# Robo2 – Roundabout guidance receptor 2, Rattus norvegicus

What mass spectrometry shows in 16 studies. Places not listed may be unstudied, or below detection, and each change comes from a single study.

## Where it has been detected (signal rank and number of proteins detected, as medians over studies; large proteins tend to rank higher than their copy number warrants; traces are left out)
- frontal cortex — rank 960 of 6700 (1 study)
- bone marrow mesenchymal stromal cells — rank 2300 of 7300 (1 study)
- medial prefrontal cortex — rank 1900 of 4500 (1 study)
- hippocampus — rank 2100 of 5200 (6 studies, 1300 to 3100)
- cortical neurons — rank 2000 of 4700 (1 study)
- nucleus accumbens — rank 2100 of 4600 (1 study)
- brain — rank 2400 of 3900 (1 study)
- spinal cord — rank 3800 of 6700 (2 studies, 3700 to 4000)
- medial amygdala — rank 3100 of 4500 (1 study)
- glomerulus — rank 3900 of 6200 (1 study)
- INS-1E cells — rank 5000 of 10000 (1 study)

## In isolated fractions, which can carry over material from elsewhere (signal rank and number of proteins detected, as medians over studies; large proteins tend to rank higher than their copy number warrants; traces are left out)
- frontal cortex, synaptosomes — rank 730 of 6700 (1 study)
- hippocampus, synaptoneurosomes — rank 1000 of 3800 (1 study)

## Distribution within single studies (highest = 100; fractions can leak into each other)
- fractions of INS-1E cells: nucleus 100, membranes 75, whole 48, cytoplasm 8

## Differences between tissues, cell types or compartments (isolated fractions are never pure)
- cytoplasm vs total lysate — Rattus norvegicus INS-1E cells — 7.2x lower (n=3)
- nucleus vs total lysate — Rattus norvegicus INS-1E cells — 2x higher (n=3)